Bloc1s6, Biogenesis of lysosome-related organelles complex 1 subunit 6 in Rattus norvegicus

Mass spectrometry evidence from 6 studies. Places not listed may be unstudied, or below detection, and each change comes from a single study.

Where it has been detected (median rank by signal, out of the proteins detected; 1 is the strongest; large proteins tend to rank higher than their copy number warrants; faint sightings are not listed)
INS-1E cells; no. 1100 of 10000 (1 study)
PC12 cells; no. 1300 of 1900 (1 study)
testis; no. 3800 of 5600 (1 study)
lung; no. 4600 of 7600 (2 studies, 3000 to 6300)
kidney; no. 4700 of 7300 (3 studies, 3100 to 5400)

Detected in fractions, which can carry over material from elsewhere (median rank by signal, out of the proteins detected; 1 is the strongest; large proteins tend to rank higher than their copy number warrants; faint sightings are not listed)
INS-1E cells, cytoplasm; no. 630 of 6800 (1 study)
INS-1E cells, membranes; no. 2100 of 9300 (1 study)

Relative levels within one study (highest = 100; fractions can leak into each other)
fractions of INS-1E cells: cytoplasm 100, whole 41, membranes 15, nucleus 8

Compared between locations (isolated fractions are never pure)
cytoplasm vs total lysate, in Rattus norvegicus INS-1E cells: 1.8-fold higher (n=3)
membrane fraction vs total lysate, in Rattus norvegicus INS-1E cells: 3.1-fold lower (n=3)
nucleus vs total lysate, in Rattus norvegicus INS-1E cells: 5-fold lower (n=3)